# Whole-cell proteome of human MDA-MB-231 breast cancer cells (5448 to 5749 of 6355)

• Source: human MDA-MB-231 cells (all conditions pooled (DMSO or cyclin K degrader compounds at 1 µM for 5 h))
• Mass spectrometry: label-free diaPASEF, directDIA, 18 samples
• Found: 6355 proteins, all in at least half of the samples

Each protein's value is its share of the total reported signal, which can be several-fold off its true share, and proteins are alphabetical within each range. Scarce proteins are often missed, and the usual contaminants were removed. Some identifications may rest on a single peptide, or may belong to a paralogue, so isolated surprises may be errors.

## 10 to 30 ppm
gene_name,protein_id
ABCB7,O75027
ACTA1,P68133
AKR1C1,Q04828
ALG1,Q9BT22
AMOTL1,Q8IY63
ANO6,Q4KMQ2
APOE,P02649
ARHGAP10,A1A4S6
ARHGAP21,Q5T5U3
ARHGAP27,Q6ZUM4
ARMCX1,Q9P291
ATG13,O75143
ATG9A,Q7Z3C6
ATP11C,Q8NB49
ATPAF2,Q8N5M1
B3GLCT,Q6Y288
BAP1,Q92560
BCAS3,Q9H6U6
BRD9,Q9H8M2
C2CD2L,O14523
CASP10,Q92851
CBLB,Q13191
CCNY,Q8ND76
CDH24,Q86UP0
CDIPT,O14735
CDK13,Q14004
CDK5RAP1,Q96SZ6
CDKN3,Q16667
CENPH,Q9H3R5
CHCHD6,Q9BRQ6
CHD3,Q12873
CHFR,Q96EP1
CIZ1,Q9ULV3
CLCC1,Q96S66
CLDND1,Q9NY35
COQ3,Q9NZJ6
CPNE2,Q96FN4
CRABP2,P29373
CRYBG3,Q68DQ2
CTDP1,Q9Y5B0
CXorf38,Q8TB03
CXXC1,Q9P0U4
CYGB,Q8WWM9
CYP2S1,Q96SQ9
DAZAP2,Q15038
DDB2,Q92466
DDX59,Q5T1V6
DEF6,Q9H4E7
DENND5B,Q6ZUT9
DHRS11,Q6UWP2
DNA2,P51530
DNAAF2,Q9NVR5
DOK1,Q99704
DYRK1A,Q13627
EDRF1,Q3B7T1
EFEMP1,Q12805
EHHADH,Q08426
FAIM,Q9NVQ4
FAM120C,Q9NX05
FAM221A,A4D161
FAM83D,Q9H4H8
FBXW11,Q9UKB1
FCHSD1,Q86WN1
FKBP11,Q9NYL4
GALC,P54803
GGPS1,O95749
GLCE,O94923
GPCPD1,Q9NPB8
GPRC5C,Q9NQ84
GSPT2,Q8IYD1
HDAC4,P56524
HDHD2,Q9H0R4
HECTD3,Q5T447
HMG20A,Q9NP66
HMGN5,P82970
HSD17B7,P56937
IBA57,Q5T440
IFI30,P13284
IFRD1,O00458
IFT57,Q9NWB7
INTS6,Q9UL03
IRAK4,Q9NWZ3
ITSN2,Q9NZM3
JUP,P14923
KANSL2,Q9H9L4
KATNA1,O75449
KCNN4,O15554
KIAA2013,Q8IYS2
KIF1B,O60333
L1CAM,P32004
LDAH,Q9H6V9
MARS2,Q96GW9
MBLAC2,Q68D91
MID1IP1,Q9NPA3
MORC4,Q8TE76
MRPL28,Q13084
MRTFB,Q9ULH7
MSANTD2,Q6P1R3
MYLK,Q15746
MZT1,Q08AG7
NDFIP2,Q9NV92
NDUFAF5,Q5TEU4
NEK4,P51957
NRDE2,Q9H7Z3
NSMCE2,Q96MF7
OAS3,Q9Y6K5
PBX2,P40425
PCYOX1L,Q8NBM8
PEX1,O43933
PEX16,Q9Y5Y5
PINX1/SOX7,Q96BK5
PITPNC1,Q9UKF7
PKLR,P30613
PLEKHB2,Q96CS7
PNMA1,Q8ND90
POLR2I,P36954
POM121C,A8CG34
PPIL2,Q13356
PPP1R21,Q6ZMI0
PPP1R3D,O95685
PPP6R2,O75170
PRKD2,Q9BZL6
PRMT6,Q96LA8
PRXL2C,Q7RTV5
PSRC1,Q6PGN9
PTDSS2,Q9BVG9
PTPRG,P23470
PTPRM,P28827
PXMP4,Q9Y6I8
RAB29,O14966
RAB30,Q15771
RAB3IP,Q96QF0
RAB43,Q86YS6
RALGPS2,Q86X27
RARS2,Q5T160
REPIN1,Q9BWE0
RGS3,P49796
RNF138,Q8WVD3
RNF181,Q9P0P0
RPS19BP1,Q86WX3
SCRN3,Q0VDG4
SESN2,P58004
SHKBP1,Q8TBC3
SINHCAF,Q9NP50
SMG6,Q86US8
SNX33,Q8WV41
SP2,Q02086
SPIRE1,Q08AE8
SRCAP,Q6ZRS2
SSH1,Q8WYL5
STARD13,Q9Y3M8
STRBP,Q96SI9
SURF1,Q15526
TAGLN3,Q9UI15
TBC1D17,Q9HA65
TCEA2,Q15560
TDG,Q13569
TECPR2,O15040
TGFB1,P01137
TGFBRAP1,Q8WUH2
THTPA,Q9BU02
TIMM10B,Q9Y5J6
TIPIN,Q9BVW5
TMEM181,Q9P2C4
TMEM245,Q9H330
TMEM63A,O94886
TMX4,Q9H1E5
TPRN,Q4KMQ1
TRIM11,Q96F44
TRMT10A,Q8TBZ6
TSEN54,Q7Z6J9
TTF1,Q15361
UGT8,Q16880
USP12/USP46,O75317
USP32,Q8NFA0
USP33,Q8TEY7
VRK2,Q86Y07
WDR13,Q9H1Z4
YEATS2,Q9ULM3
ZFAND3,Q9H8U3
ZFAND6,Q6FIF0
ZNF22,P17026
ZNF451,Q9Y4E5
ZNF574,Q6ZN55

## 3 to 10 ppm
gene,accession
ADAM17,P78536
AEBP2,Q6ZN18
AMFR,Q9UKV5
ANKRD40,Q6AI12
ANKS1A,Q92625
ARAP3,Q8WWN8
ARSB,P15848
ASCC1,Q8N9N2
ATG12,O94817
BCKDK,O14874
BLOC1S4,Q9NUP1
BLTP3A,Q6BDS2
BSDC1,Q9NW68
C1orf198,Q9H425
C7orf25,Q9BPX7
CCDC51,Q96ER9
CDC6,Q99741
CHCHD7,Q9BUK0
CITED2,Q99967
COL8A1,P27658
COQ8A,Q8NI60
CYLD,Q9NQC7
DGKZ,Q13574
EFR3A,Q14156
EIF1B,O60739
EIF4EBP2,Q13542
ELL,P55199
EPB41L1,Q9H4G0
EXT2,Q93063
FBXO28,Q9NVF7
FBXO38,Q6PIJ6
FEM1B,Q9UK73
FKBP14,Q9NWM8
FUT11,Q495W5
GATB,O75879
GGA3,Q9NZ52
GMEB1,Q9Y692
GPATCH1,Q9BRR8
GPATCH2,Q9NW75
HBEGF,Q99075
HDAC7,Q8WUI4
HDHD3,Q9BSH5
HIGD2A,Q9BW72
ING2,Q9H160
INO80C,Q6PI98
ITGB3BP,Q13352
KDELR3,O43731
KLHL11,Q9NVR0
LAMB2,P55268
LGALSL,Q3ZCW2
LRIF1,Q5T3J3
LRRC42,Q9Y546
MAP3K4,Q9Y6R4
MED19,A0JLT2
MED21,Q13503
MEX3D,Q86XN8
MICALL1,Q8N3F8
MINK1,Q8N4C8
MMADHC,Q9H3L0
MPLKIP,Q8TAP9
MSH3,P20585
MTG2,Q9H4K7
NCOA6,Q14686
NDUFAF4,Q9P032
NT5DC2,Q9H857
NUFIP1,Q9UHK0
OPHN1,O60890
PAAT,Q9H8K7
PARP14,Q460N5
PCGF6,Q9BYE7
PEX6,Q13608
PHAF1,Q9BSU1
PHF19,Q5T6S3
PIK3R1,P27986
POC5,Q8NA72
POGK,Q9P215
POLB,P06746
POLR3E,Q9NVU0
PPOX,P50336
PRKAG2,Q9UGJ0
PRMT9,Q6P2P2
PRR12,Q9ULL5
RC3H2,Q9HBD1
RND3,P61587
RNF13,O43567
RPAP1,Q9BWH6
RPAP2,Q8IXW5
RPUSD3,Q6P087
SAMD9L,Q8IVG5
SHROOM1,Q2M3G4
SLC25A32,Q9H2D1
SLC33A1,O00400
SLC6A6,P31641
SMARCAL1,Q9NZC9
SMYD4,Q8IYR2
SNX11,Q9Y5W9
SNX21,Q969T3
SPAST,Q9UBP0
STX3,Q13277
TASOR2,Q5VWN6
TGFBR1,P36897
THBD,P07204
TIMM8A,O60220
TIMMDC1,Q9NPL8
TRAPPC9,Q96Q05
TRERF1,Q96PN7
TREX1,Q9NSU2
TTC13,Q8NBP0
TUBGCP5,Q96RT8
TUBGCP6,Q96RT7
TUT1,Q9H6E5
UTP11,Q9Y3A2
VRK3,Q8IV63
WDR73,Q6P4I2
ZDHHC3,Q9NYG2
ZMYM1,Q5SVZ6
ZMYND11,Q15326
ZNF281,Q9Y2X9